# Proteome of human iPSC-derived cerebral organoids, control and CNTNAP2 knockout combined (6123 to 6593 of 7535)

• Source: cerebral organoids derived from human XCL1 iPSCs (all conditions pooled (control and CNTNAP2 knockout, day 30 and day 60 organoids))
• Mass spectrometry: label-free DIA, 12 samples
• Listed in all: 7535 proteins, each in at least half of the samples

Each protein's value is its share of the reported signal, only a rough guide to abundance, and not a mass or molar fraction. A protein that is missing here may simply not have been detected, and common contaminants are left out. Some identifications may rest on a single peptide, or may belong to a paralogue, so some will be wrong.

rank,gene name,protein,abundance (ppm)
6123,UBE2J1,Ubiquitin-conjugating enzyme E2 J1,4.8
6124,FCHO2,F-BAR domain only protein 2,4.8
6125,SMTNL2,Smoothelin-like protein 2,4.8
6126,GINS1,DNA replication complex GINS protein PSF1,4.8
6127,CHTF18,Chromosome transmission fidelity protein 18 homolog,4.7
6128,CASP2,Caspase-2,4.7
6129,FAM193A,Protein FAM193A,4.7
6130,ZFP36L2,mRNA decay activator protein ZFP36L2,4.7
6131,ALDH1A2,Retinal dehydrogenase 2,4.7
6132,DPY19L3,Protein C-mannosyl-transferase DPY19L3,4.7
6133,HOMEZ,Homeobox and leucine zipper protein Homez,4.7
6134,PDCD2L,Programmed cell death protein 2-like,4.7
6135,PLSCR1,Phospholipid scramblase 1,4.7
6136,C8orf82,UPF0598 protein C8orf82,4.7
6137,DSG3,Desmoglein-3,4.7
6138,FAAP100,Fanconi anemia core complex-associated protein 100,4.7
6139,NIPSNAP3B,Protein NipSnap homolog 3B,4.7
6140,FXYD1,Phospholemman,4.7
6141,CLK4,Dual specificity protein kinase CLK4,4.7
6142,IRS2,Insulin receptor substrate 2,4.7
6143,WDR73,Integrator complex assembly factor WDR73,4.7
6144,C1QTNF4,Complement C1q tumor necrosis factor-related protein 4,4.7
6145,MGMT,Methylated-DNA--protein-cysteine methyltransferase,4.7
6146,DIPK2A,Divergent protein kinase domain 2A,4.7
6147,RIMS4,Regulating synaptic membrane exocytosis protein 4,4.7
6148,NEDD4,E3 ubiquitin-protein ligase NEDD4,4.7
6149,PEX16,Peroxisomal membrane protein PEX16,4.7
6150,CTSH,Pro-cathepsin H,4.7
6151,PRKCG,Protein kinase C gamma type,4.7
6152,PRPF40B,Pre-mRNA-processing factor 40 homolog B,4.7
6153,EIF2D,Eukaryotic translation initiation factor 2D,4.7
6154,NCOR2,Nuclear receptor corepressor 2,4.7
6155,ARL5B,ADP-ribosylation factor-like protein 5B,4.7
6156,KDM2A,Lysine-specific demethylase 2A,4.7
6157,CIR1,Corepressor interacting with RBPJ 1,4.7
6158,CSRP3,Cysteine and glycine-rich protein 3,4.6
6159,TRIM32,E3 ubiquitin-protein ligase TRIM32,4.6
6160,ARHGEF10L,Rho guanine nucleotide exchange factor 10-like protein,4.6
6161,PLS1,Plastin-1,4.6
6162,RNPC3,RNA-binding region-containing protein 3,4.6
6163,TAF11,Transcription initiation factor TFIID subunit 11,4.6
6164,ANKRD13A,Ankyrin repeat domain-containing protein 13A,4.6
6165,LMO7,LIM domain only protein 7,4.6
6166,GTF2H4,General transcription factor IIH subunit 4,4.6
6167,KCTD5,BTB/POZ domain-containing protein KCTD5,4.6
6168,LRP4,Low-density lipoprotein receptor-related protein 4,4.6
6169,B2M,Beta-2-microglobulin,4.6
6170,TRMT10A,tRNA methyltransferase 10 homolog A,4.6
6171,C9orf72,Guanine nucleotide exchange factor C9orf72,4.6
6172,MAGI2,"Membrane-associated guanylate kinase, WW and PDZ domain-containing protein 2",4.6
6173,RNASET2,Ribonuclease T2,4.6
6174,TRIP4,Activating signal cointegrator 1,4.6
6175,TANC2,Protein TANC2,4.6
6176,ANPEP,Aminopeptidase N,4.6
6177,GDF15,Growth/differentiation factor 15,4.6
6178,PTGS2,Prostaglandin G/H synthase 2,4.6
6179,MCAT,"Malonyl-CoA-acyl carrier protein transacylase, mitochondrial",4.6
6180,FLVCR1,Choline/ethanolamine transporter FLVCR1,4.6
6181,AKAP5,A-kinase anchor protein 5,4.6
6182,CEP250,Centrosome-associated protein CEP250,4.6
6183,CHD9,Chromodomain-helicase-DNA-binding protein 9,4.6
6184,EHD2,EH domain-containing protein 2,4.6
6185,PODXL2,Podocalyxin-like protein 2,4.6
6186,MED12,Mediator of RNA polymerase II transcription subunit 12,4.5
6187,METTL5,rRNA N(6)-adenosine-methyltransferase METTL5,4.5
6188,ZFYVE21,Zinc finger FYVE domain-containing protein 21,4.5
6189,DHX35,Probable ATP-dependent RNA helicase DHX35,4.5
6190,RNF185,E3 ubiquitin-protein ligase RNF185,4.5
6191,HELZ2,3'-5' exoribonuclease HELZ2,4.5
6192,DDA1,DET1- and DDB1-associated protein 1,4.5
6193,RNF141,RING finger protein 141,4.5
6194,ELP4,Elongator complex protein 4,4.5
6195,NR2F6,Nuclear receptor subfamily 2 group F member 6,4.5
6196,CFAP410,Cilia- and flagella-associated protein 410,4.5
6197,AMFR,E3 ubiquitin-protein ligase AMFR,4.5
6198,JMJD6,Bifunctional arginine demethylase and lysyl-hydroxylase JMJD6,4.5
6199,MAPK6,Mitogen-activated protein kinase 6,4.5
6200,DENND10,DENN domain-containing protein 10,4.5
6201,PDE4B,"3',5'-cyclic-AMP phosphodiesterase 4B",4.5
6202,BORCS6,BLOC-1-related complex subunit 6,4.5
6203,MOB3A,MOB kinase activator 3A,4.5
6204,RABEP2,Rab GTPase-binding effector protein 2,4.5
6205,NFATC2IP,NFATC2-interacting protein,4.5
6206,PDE10A,"cAMP and cAMP-inhibited cGMP 3',5'-cyclic phosphodiesterase 10A",4.5
6207,SPC25,Kinetochore protein Spc25,4.5
6208,STEEP1,STING ER exit protein,4.5
6209,PLXNC1,Plexin-C1,4.5
6210,NFATC4,"Nuclear factor of activated T-cells, cytoplasmic 4",4.5
6211,SLC9A7,Sodium/hydrogen exchanger 7,4.5
6212,KLHL36,Kelch-like protein 36,4.5
6213,UBAP1,Ubiquitin-associated protein 1,4.5
6214,C6orf89,Bombesin receptor-activated protein C6orf89,4.5
6215,VAMP8,Vesicle-associated membrane protein 8,4.5
6216,PAN2,PAN2-PAN3 deadenylation complex catalytic subunit PAN2,4.5
6217,JAKMIP2,Janus kinase and microtubule-interacting protein 2,4.5
6218,SCAP,Sterol regulatory element-binding protein cleavage-activating protein,4.5
6219,BRAP,BRCA1-associated protein,4.5
6220,SELENOO,"Protein adenylyltransferase SelO, mitochondrial",4.5
6221,HSPA1L,Heat shock 70 kDa protein 1-like,4.5
6222,HAUS7,HAUS augmin-like complex subunit 7,4.5
6223,TIMP1,Metalloproteinase inhibitor 1,4.5
6224,RALGAPA2,Ral GTPase-activating protein subunit alpha-2,4.4
6225,FBXO30,F-box only protein 30,4.4
6226,KDM1B,Lysine-specific histone demethylase 2,4.4
6227,CCDC59,Thyroid transcription factor 1-associated protein 26,4.4
6228,SP3,Transcription factor Sp3,4.4
6229,GRAMD4,GRAM domain-containing protein 4,4.4
6230,AAGAB,Alpha- and gamma-adaptin-binding protein p34,4.4
6231,PLP2,Proteolipid protein 2,4.4
6232,HTRA3,Serine protease HTRA3,4.4
6233,PSMD5,26S proteasome non-ATPase regulatory subunit 5,4.4
6234,DHX34,Probable ATP-dependent RNA helicase DHX34,4.4
6235,SLC29A1,Equilibrative nucleoside transporter 1,4.4
6236,MYORG,Myogenesis-regulating glycosidase,4.4
6237,APBA1,Amyloid-beta A4 precursor protein-binding family A member 1,4.4
6238,LPIN1,Phosphatidate phosphatase LPIN1,4.4
6239,ZFYVE16,Zinc finger FYVE domain-containing protein 16,4.4
6240,PRDM16,Histone-lysine N-methyltransferase PRDM16,4.4
6241,SH3BGRL2,SH3 domain-binding glutamic acid-rich-like protein 2,4.4
6242,EEPD1,Endonuclease/exonuclease/phosphatase family domain-containing protein 1,4.4
6243,SLC4A2,Anion exchange protein 2,4.4
6244,SPG7,Mitochondrial inner membrane m-AAA protease component paraplegin,4.4
6245,DHRSX,Polyprenol dehydrogenase,4.4
6246,PPFIBP2,Liprin-beta-2,4.4
6247,MAN2A2,Alpha-mannosidase 2x,4.4
6248,PCDHGB4,Protocadherin gamma-B4,4.4
6249,PTER,N-acetyltaurine hydrolase,4.4
6250,INSR,Insulin receptor,4.4
6251,DAPK1,Death-associated protein kinase 1,4.4
6252,JUN,Transcription factor Jun,4.4
6253,SHB,SH2 domain-containing adapter protein B,4.4
6254,SDHAF4,"Succinate dehydrogenase assembly factor 4, mitochondrial",4.4
6255,ANAPC2,Anaphase-promoting complex subunit 2,4.4
6256,SLC66A2,Solute carrier family 66 member 2,4.4
6257,POT1,Protection of telomeres protein 1,4.4
6258,ZFC3H1,Zinc finger C3H1 domain-containing protein,4.4
6259,WIPF1,WAS/WASL-interacting protein family member 1,4.4
6260,IGDCC3,Immunoglobulin superfamily DCC subclass member 3,4.4
6261,MIDEAS,Mitotic deacetylase-associated SANT domain protein,4.3
6262,MSANTD2,Myb/SANT-like DNA-binding domain-containing protein 2,4.3
6263,DKK3,Dickkopf-related protein 3,4.3
6264,LMTK3,Serine/threonine-protein kinase LMTK3,4.3
6265,SPECC1,Cytospin-B,4.3
6266,IREB2,Iron-responsive element-binding protein 2,4.3
6267,PACSIN1,Protein kinase C and casein kinase substrate in neurons protein 1,4.3
6268,MZT2B,Mitotic-spindle organizing protein 2B,4.3
6269,TRIM46,Tripartite motif-containing protein 46,4.3
6270,SPICE1,Spindle and centriole-associated protein 1,4.3
6271,SP2,Transcription factor Sp2,4.3
6272,THBS1,Thrombospondin-1,4.3
6273,TMEM181,Transmembrane protein 181,4.3
6274,RPL37,Large ribosomal subunit protein eL37,4.3
6275,ERCC4,DNA repair endonuclease XPF,4.3
6276,KIF7,Kinesin-like protein KIF7,4.3
6277,GBA2,Non-lysosomal glucosylceramidase,4.3
6278,PLAT,Tissue-type plasminogen activator,4.3
6279,ABCD1,ATP-binding cassette sub-family D member 1,4.3
6280,ERBB2,Receptor tyrosine-protein kinase erbB-2,4.3
6281,ITGA8,Integrin alpha-8,4.3
6282,LEF1,Lymphoid enhancer-binding factor 1,4.3
6283,CYB561D2,Transmembrane reductase CYB561D2,4.3
6284,BECN1,Beclin-1,4.3
6285,AGAP2,"Arf-GAP with GTPase, ANK repeat and PH domain-containing protein 2",4.3
6286,JHY,Jhy protein homolog,4.3
6287,MPHOSPH6,M-phase phosphoprotein 6,4.3
6288,EXTL3,Exostosin-like 3,4.3
6289,CHEK2,Serine/threonine-protein kinase Chk2,4.3
6290,LIPE,Hormone-sensitive lipase,4.3
6291,DLG2,Disks large homolog 2,4.2
6292,CHML,Rab proteins geranylgeranyltransferase component A 2,4.2
6293,ACD,Adrenocortical dysplasia protein homolog,4.2
6294,SREBF2,Sterol regulatory element-binding protein 2,4.2
6295,MT3,Metallothionein-3,4.2
6296,SIRT6,NAD-dependent protein deacylase sirtuin-6,4.2
6297,LIG4,DNA ligase 4,4.2
6298,LIPA,Lysosomal acid lipase/cholesteryl ester hydrolase,4.2
6299,STAT6,Signal transducer and activator of transcription 6,4.2
6300,TRAPPC13,Trafficking protein particle complex subunit 13,4.2
6301,PNMA1,Paraneoplastic antigen Ma1,4.2
6302,ELAC1,Zinc phosphodiesterase ELAC protein 1,4.2
6303,ZFP62,Zinc finger protein 62 homolog,4.2
6304,TMEM120A,Transmembrane protein 120A,4.2
6305,OPHN1,Oligophrenin-1,4.2
6306,TSPYL5,Testis-specific Y-encoded-like protein 5,4.2
6307,MED15,Mediator of RNA polymerase II transcription subunit 15,4.2
6308,WRAP53,Telomerase Cajal body protein 1,4.2
6309,PTP4A1,Protein tyrosine phosphatase type IVA 1,4.2
6310,CPEB4,Cytoplasmic polyadenylation element-binding protein 4,4.2
6311,SUGCT,Succinyl-CoA:glutarate CoA-transferase,4.2
6312,BNIP3L,BCL2/adenovirus E1B 19 kDa protein-interacting protein 3-like,4.2
6313,PPP1R9A,Neurabin-1,4.2
6314,TAF5L,TAF5-like RNA polymerase II p300/CBP-associated factor-associated factor 65 kDa subunit 5L,4.2
6315,RPP40,Ribonuclease P protein subunit p40,4.2
6316,EPB41L4A,Band 4.1-like protein 4A,4.2
6317,MYO1D,Unconventional myosin-Id,4.2
6318,TOM1L1,TOM1-like protein 1,4.2
6319,WDCP,WD repeat and coiled-coil-containing protein,4.2
6320,TRIM9,E3 ubiquitin-protein ligase TRIM9,4.1
6321,MSL3,MSL complex subunit 3,4.1
6322,TRAPPC10,Trafficking protein particle complex subunit 10,4.1
6323,OLFML1,Olfactomedin-like protein 1,4.1
6324,CACNA1E,Voltage-dependent R-type calcium channel subunit alpha-1E,4.1
6325,STX10,Syntaxin-10,4.1
6326,DDHD1,Phospholipase DDHD1,4.1
6327,ZNF771,Zinc finger protein 771,4.1
6328,WWP2,NEDD4-like E3 ubiquitin-protein ligase WWP2,4.1
6329,CENPH,Centromere protein H,4.1
6330,rev,,4.1
6331,CENPF,Centromere protein F,4.1
6332,RASSF7,Ras association domain-containing protein 7,4.1
6333,CBX4,E3 SUMO-protein ligase CBX4,4.1
6334,ANKRD49,Ankyrin repeat domain-containing protein 49,4.1
6335,GXYLT1,Glucoside xylosyltransferase 1,4.1
6336,ABCA4,Retinal-specific phospholipid-transporting ATPase ABCA4,4.1
6337,SEMA4B,Semaphorin-4B,4.1
6338,ORC5,Origin recognition complex subunit 5,4.1
6339,ASTN1,Astrotactin-1,4.1
6340,CCDC186,Coiled-coil domain-containing protein 186,4.1
6341,TOX4,TOX high mobility group box family member 4,4.1
6342,LRRC41,Leucine-rich repeat-containing protein 41,4.1
6343,DHX37,Probable ATP-dependent RNA helicase DHX37,4.1
6344,DSCC1,Sister chromatid cohesion protein DCC1,4
6345,LRRC14,Leucine-rich repeat-containing protein 14,4
6346,PTPRK,Receptor-type tyrosine-protein phosphatase kappa,4
6347,PRICKLE2,Prickle-like protein 2,4
6348,FBXL12,F-box/LRR-repeat protein 12,4
6349,ALG8,"Dolichyl pyrophosphate Glc1Man9GlcNAc2 alpha-1,3-glucosyltransferase",4
6350,NFKBIA,NF-kappa-B inhibitor alpha,4
6351,ROR1,Inactive tyrosine-protein kinase transmembrane receptor ROR1,4
6352,TGFB2,Transforming growth factor beta-2 proprotein,4
6353,PEX10,Peroxisome biogenesis factor 10,4
6354,SLC22A23,Solute carrier family 22 member 23,4
6355,ACSF3,"Malonate--CoA ligase ACSF3, mitochondrial",4
6356,ARHGEF10,Rho guanine nucleotide exchange factor 10,4
6357,SCOC,Short coiled-coil protein,4
6358,SLFN5,Schlafen family member 5,4
6359,KBTBD2,Kelch repeat and BTB domain-containing protein 2,4
6360,CHKA,Choline kinase alpha,4
6361,APLP1,Amyloid beta precursor like protein 1,4
6362,LMTK2,Serine/threonine-protein kinase LMTK2,4
6363,ZWILCH,Protein zwilch homolog,4
6364,PPP2R3A,Serine/threonine-protein phosphatase 2A regulatory subunit B'' subunit alpha,4
6365,STARD7,"StAR-related lipid transfer protein 7, mitochondrial",4
6366,VAV3,Guanine nucleotide exchange factor VAV3,4
6367,DOCK4,Dedicator of cytokinesis protein 4,4
6368,CINP,Cyclin-dependent kinase 2-interacting protein,4
6369,TRIM21,E3 ubiquitin-protein ligase TRIM21,4
6370,PLA2G6,85/88 kDa calcium-independent phospholipase A2,4
6371,GATC,"Glutamyl-tRNA(Gln) amidotransferase subunit C, mitochondrial",4
6372,ACTR8,Actin-related protein 8,4
6373,SLC7A6OS,Probable RNA polymerase II nuclear localization protein SLC7A6OS,4
6374,ENGASE,Cytosolic endo-beta-N-acetylglucosaminidase,4
6375,VAMP4,Vesicle-associated membrane protein 4,4
6376,STX2,Syntaxin-2,3.9
6377,POLR1B,DNA-directed RNA polymerase I subunit RPA2,3.9
6378,BBS7,BBSome complex member BBS7,3.9
6379,PHACTR2,Phosphatase and actin regulator 2,3.9
6380,TRIM5,Tripartite motif-containing protein 5,3.9
6381,CASZ1,Zinc finger protein castor homolog 1,3.9
6382,CLUAP1,Clusterin-associated protein 1,3.9
6383,ZKSCAN8,Zinc finger protein with KRAB and SCAN domains 8,3.9
6384,EXOSC1,Exosome complex component CSL4,3.9
6385,GCHFR,GTP cyclohydrolase 1 feedback regulatory protein,3.9
6386,CACNB3,Voltage-dependent L-type calcium channel subunit beta-3,3.9
6387,PCDHB15,Protocadherin beta-15,3.9
6388,ICAM1,Intercellular adhesion molecule 1,3.9
6389,VCAM1,Vascular cell adhesion protein 1,3.9
6390,USP36,Ubiquitin carboxyl-terminal hydrolase 36,3.9
6391,SMOC1,SPARC-related modular calcium-binding protein 1,3.9
6392,IKBKB,Inhibitor of nuclear factor kappa-B kinase subunit beta,3.9
6393,DNAJC1,DnaJ homolog subfamily C member 1,3.8
6394,FBXO11,F-box only protein 11,3.8
6395,KCNQ2,Potassium voltage-gated channel subfamily KQT member 2,3.8
6396,BMP1,Bone morphogenetic protein 1,3.8
6397,RTF2,Replication termination factor 2,3.8
6398,AGTRAP,Type-1 angiotensin II receptor-associated protein,3.8
6399,KLF13,Krueppel-like factor 13,3.8
6400,C2CD2L,Phospholipid transfer protein C2CD2L,3.8
6401,TAF2,Transcription initiation factor TFIID subunit 2,3.8
6402,SLC25A14,Brain mitochondrial carrier protein 1,3.8
6403,JAKMIP1,Janus kinase and microtubule-interacting protein 1,3.8
6404,BBX,HMG box transcription factor BBX,3.8
6405,INO80C,INO80 complex subunit C,3.8
6406,CACUL1,CDK2-associated and cullin domain-containing protein 1,3.8
6407,GRPEL2,"GrpE protein homolog 2, mitochondrial",3.8
6408,FAM171B,Protein FAM171B,3.8
6409,ATP13A2,Polyamine-transporting ATPase 13A2,3.8
6410,RAB3IL1,Guanine nucleotide exchange factor for Rab-3A,3.8
6411,ZFAND6,AN1-type zinc finger protein 6,3.8
6412,LRIG1,Leucine-rich repeats and immunoglobulin-like domains protein 1,3.8
6413,HPS3,BLOC-2 complex member HPS3,3.8
6414,P4HTM,Transmembrane prolyl 4-hydroxylase,3.8
6415,CEP170B,Centrosomal protein of 170 kDa protein B,3.7
6416,NR3C1,Glucocorticoid receptor,3.7
6417,DCAF6,DDB1- and CUL4-associated factor 6,3.7
6418,PHC1,Polyhomeotic-like protein 1,3.7
6419,PROM1,Prominin-1,3.7
6420,TAF9,Transcription initiation factor TFIID subunit 9,3.7
6421,ZSWIM8,Zinc finger SWIM domain-containing protein 8,3.7
6422,C17orf75,Protein Njmu-R1,3.7
6423,IFT43,Intraflagellar transport protein 43 homolog,3.7
6424,NCOA7,Nuclear receptor coactivator 7,3.7
6425,TNIP1,TNFAIP3-interacting protein 1,3.7
6426,CETN3,Centrin-3,3.7
6427,BCAN,Brevican core protein,3.7
6428,EZH2,Histone-lysine N-methyltransferase EZH2,3.7
6429,NRXN3,,3.7
6430,OLFM2,Noelin-2,3.7
6431,BOLA1,BolA-like protein 1,3.7
6432,ARL4C,ADP-ribosylation factor-like protein 4C,3.7
6433,VPS37D,Vacuolar protein sorting-associated protein 37D,3.7
6434,S100A16,Protein S100-A16,3.7
6435,CLVS2,Clavesin-2,3.7
6436,FAM131B,Protein FAM131B,3.7
6437,SAMD4A,Protein Smaug homolog 1,3.7
6438,TWSG1,Twisted gastrulation protein homolog 1,3.7
6439,CSPG5,Chondroitin sulfate proteoglycan 5,3.7
6440,MLXIP,MLX-interacting protein,3.7
6441,SIRPA,Tyrosine-protein phosphatase non-receptor type substrate 1,3.7
6442,PABIR1,PPP2R1A-PPP2R2A-interacting phosphatase regulator 1,3.7
6443,KXD1,KxDL motif-containing protein 1,3.7
6444,XKR7,XK-related protein 7,3.7
6445,H1-6,Histone H1t,3.7
6446,CA8,Carbonic anhydrase-related protein,3.7
6447,ATP11C,Phospholipid-transporting ATPase IG,3.7
6448,ARHGAP18,Rho GTPase-activating protein 18,3.7
6449,TSPYL4,Testis-specific Y-encoded-like protein 4,3.7
6450,PTAR1,Protein prenyltransferase alpha subunit repeat-containing protein 1,3.7
6451,DNASE2,Deoxyribonuclease-2-alpha,3.6
6452,SH3PXD2A,SH3 and PX domain-containing protein 2A,3.6
6453,LYN,Tyrosine-protein kinase Lyn,3.6
6454,NSUN5,28S rRNA (cytosine-C(5))-methyltransferase,3.6
6455,ITPRIP,"Inositol 1,4,5-trisphosphate receptor-interacting protein",3.6
6456,PRR12,Proline-rich protein 12,3.6
6457,MMRN1,Multimerin-1,3.6
6458,AMOT,Angiomotin,3.6
6459,EDEM3,ER degradation-enhancing alpha-mannosidase-like protein 3,3.6
6460,EHBP1L1,EH domain-binding protein 1-like protein 1,3.6
6461,CYP2S1,Cytochrome P450 2S1,3.6
6462,C1orf43,Protein C1orf43,3.6
6463,MIPEP,Mitochondrial intermediate peptidase,3.6
6464,WDR89,WD repeat-containing protein 89,3.6
6465,RICTOR,Rapamycin-insensitive companion of mTOR,3.6
6466,TTC26,,3.6
6467,CCDC120,Coiled-coil domain-containing protein 120,3.6
6468,XPO6,Exportin-6,3.6
6469,MCRS1,Microspherule protein 1,3.6
6470,SYT2,Synaptotagmin-2,3.6
6471,MINK1,Misshapen-like kinase 1,3.6
6472,TMEM163,Transmembrane protein 163,3.6
6473,RNF11,RING finger protein 11,3.6
6474,NSMCE2,E3 SUMO-protein ligase NSE2,3.6
6475,BACH1,Transcription regulator protein BACH1,3.6
6476,RAB31,Ras-related protein Rab-31,3.6
6477,SLC4A4,Electrogenic sodium bicarbonate cotransporter 1,3.6
6478,FRA10AC1,Protein FRA10AC1,3.6
6479,ZFAND1,AN1-type zinc finger protein 1,3.6
6480,FOXJ3,Forkhead box protein J3,3.6
6481,KMT2B,Histone-lysine N-methyltransferase 2B,3.6
6482,RBFOX1,RNA binding protein fox-1 homolog 1,3.5
6483,KLHDC4,Kelch domain-containing protein 4,3.5
6484,NHLRC3,NHL repeat-containing protein 3,3.5
6485,MED30,Mediator of RNA polymerase II transcription subunit 30,3.5
6486,MTARC2,Mitochondrial amidoxime reducing component 2,3.5
6487,HEATR3,HEAT repeat-containing protein 3,3.5
6488,WDR19,WD repeat-containing protein 19,3.5
6489,HERC2,E3 ubiquitin-protein ligase HERC2,3.5
6490,DGKA,Diacylglycerol kinase alpha,3.5
6491,SUSD2,Sushi domain-containing protein 2,3.5
6492,HMG20B,SWI/SNF-related matrix-associated actin-dependent regulator of chromatin subfamily E member 1-related,3.5
6493,KMT2D,Histone-lysine N-methyltransferase 2D,3.5
6494,PPM1H,Protein phosphatase 1H,3.5
6495,FCSK,L-fucose kinase,3.5
6496,VPS9D1,VPS9 domain-containing protein 1,3.5
6497,GPR180,Integral membrane protein GPR180,3.5
6498,CACHD1,VWFA and cache domain-containing protein 1,3.5
6499,FOXO3,Forkhead box protein O3,3.5
6500,AMDHD2,N-acetylglucosamine-6-phosphate deacetylase,3.5
6501,ADCK1,AarF domain-containing protein kinase 1,3.5
6502,TUSC2,Tumor suppressor candidate 2,3.5
6503,TRIM71,E3 ubiquitin-protein ligase TRIM71,3.5
6504,SULT4A1,Sulfotransferase 4A1,3.5
6505,DPPA4,Developmental pluripotency-associated protein 4,3.5
6506,TIMP3,Metalloproteinase inhibitor 3,3.5
6507,GABRA3,Gamma-aminobutyric acid receptor subunit alpha-3,3.5
6508,BET1L,BET1-like protein,3.5
6509,YY2,Transcription factor YY2,3.5
6510,UBP1,Upstream-binding protein 1,3.4
6511,RNF13,E3 ubiquitin-protein ligase RNF13,3.4
6512,IGF2,Insulin-like growth factor 2,3.4
6513,SNX7,Sorting nexin-7,3.4
6514,ELFN2,Protein phosphatase 1 regulatory subunit 29,3.4
6515,TTC3,E3 ubiquitin-protein ligase TTC3,3.4
6516,TAF12,Transcription initiation factor TFIID subunit 12,3.4
6517,L3MBTL2,Lethal(3)malignant brain tumor-like protein 2,3.4
6518,AKAP1,"A-kinase anchor protein 1, mitochondrial",3.4
6519,PHF12,PHD finger protein 12,3.4
6520,PDGFRA,Platelet-derived growth factor receptor alpha,3.4
6521,RBMS2,"RNA-binding motif, single-stranded-interacting protein 2",3.4
6522,ARAF,Serine/threonine-protein kinase A-Raf,3.4
6523,CDC45,Cell division control protein 45 homolog,3.4
6524,NUF2,Kinetochore protein Nuf2,3.4
6525,MAF1,Repressor of RNA polymerase III transcription MAF1 homolog,3.4
6526,AP4M1,AP-4 complex subunit mu-1,3.4
6527,SIKE1,Suppressor of IKBKE 1,3.4
6528,CCNB1,G2/mitotic-specific cyclin-B1,3.4
6529,GNA15,Guanine nucleotide-binding protein subunit alpha-15,3.4
6530,FAHD2B,"Oxaloacetate tautomerase FAHD2B, mitochondrial",3.4
6531,CDK2AP1,Cyclin-dependent kinase 2-associated protein 1,3.4
6532,MNT,Max-binding protein MNT,3.4
6533,POM121C,Nuclear envelope pore membrane protein POM 121C,3.4
6534,DNER,Delta and Notch-like epidermal growth factor-related receptor,3.4
6535,RPAIN,RPA-interacting protein,3.4
6536,POMT1,Protein O-mannosyl-transferase 1,3.3
6537,PGBD5,PiggyBac transposable element-derived protein 5,3.3
6538,CELF4,CUGBP Elav-like family member 4,3.3
6539,DDX55,ATP-dependent RNA helicase DDX55,3.3
6540,ATP6V1G2,V-type proton ATPase subunit G 2,3.3
6541,ZDHHC17,Palmitoyltransferase ZDHHC17,3.3
6542,BRF1,Transcription factor IIIB 90 kDa subunit,3.3
6543,TOR2A,,3.3
6544,PTP4A2,Protein tyrosine phosphatase type IVA 2,3.3
6545,PIAS2,E3 SUMO-protein ligase PIAS2,3.3
6546,SNAP47,Synaptosomal-associated protein 47,3.3
6547,ETNK1,Ethanolamine kinase 1,3.3
6548,PEX6,Peroxisomal ATPase PEX6,3.3
6549,CDCA8,Borealin,3.3
6550,PPP1R35,Protein phosphatase 1 regulatory subunit 35,3.3
6551,GRIA2,Glutamate receptor 2,3.3
6552,STXBP2,Syntaxin-binding protein 2,3.3
6553,ARR3,Arrestin-C,3.3
6554,DCP2,m7GpppN-mRNA hydrolase,3.3
6555,SPRYD7,SPRY domain-containing protein 7,3.3
6556,SLC2A10,"Solute carrier family 2, facilitated glucose transporter member 10",3.3
6557,L3HYPDH,Trans-3-hydroxy-L-proline dehydratase,3.3
6558,PITX2,Pituitary homeobox 2,3.3
6559,RMND5A,E3 ubiquitin-protein transferase RMND5A,3.3
6560,U53,,3.3
6561,GGACT,Gamma-glutamylaminecyclotransferase,3.3
6562,LSM11,U7 snRNA-associated Sm-like protein LSm11,3.3
6563,TMEM63C,Osmosensitive cation channel TMEM63C,3.3
6564,ELOVL1,Very long chain fatty acid elongase 1,3.3
6565,PLEKHA7,Pleckstrin homology domain-containing family A member 7,3.3
6566,MROH1,Maestro heat-like repeat-containing protein family member 1,3.3
6567,CIAO2B,Cytosolic iron-sulfur assembly component 2B,3.3
6568,CPQ,Carboxypeptidase Q,3.3
6569,GABPB1,GA-binding protein subunit beta-1,3.3
6570,GBP1,Guanylate-binding protein 1,3.2
6571,BTBD2,BTB/POZ domain-containing protein 2,3.2
6572,MCEE,"Methylmalonyl-CoA epimerase, mitochondrial",3.2
6573,HAAO,"3-hydroxyanthranilate 3,4-dioxygenase",3.2
6574,ARAP3,"Arf-GAP with Rho-GAP domain, ANK repeat and PH domain-containing protein 3",3.2
6575,CRISPLD1,Cysteine-rich secretory protein LCCL domain-containing 1,3.2
6576,RBKS,Ribokinase,3.2
6577,FASTKD2,"FAST kinase domain-containing protein 2, mitochondrial",3.2
6578,USP25,Ubiquitin carboxyl-terminal hydrolase 25,3.2
6579,PRORP,Mitochondrial ribonuclease P catalytic subunit,3.2
6580,MARCHF6,E3 ubiquitin-protein ligase MARCHF6,3.2
6581,LMOD2,Leiomodin-2,3.2
6582,NUP42,Nucleoporin NUP42,3.2
6583,MAMDC2,MAM domain-containing protein 2,3.2
6584,BAZ2B,Bromodomain adjacent to zinc finger domain protein 2B,3.2
6585,NANP,N-acylneuraminate-9-phosphatase,3.2
6586,SMPDL3A,Cyclic GMP-AMP phosphodiesterase SMPDL3A,3.2
6587,ALOX15,Polyunsaturated fatty acid lipoxygenase ALOX15,3.2
6588,ANKRD11,Ankyrin repeat domain-containing protein 11,3.2
6589,ZNF536,Zinc finger protein 536,3.2
6590,FHOD3,FH1/FH2 domain-containing protein 3,3.2
6591,PECAM1,Platelet endothelial cell adhesion molecule,3.2
6592,TJAP1,Tight junction-associated protein 1,3.2
6593,C19orf25,UPF0449 protein C19orf25,3.2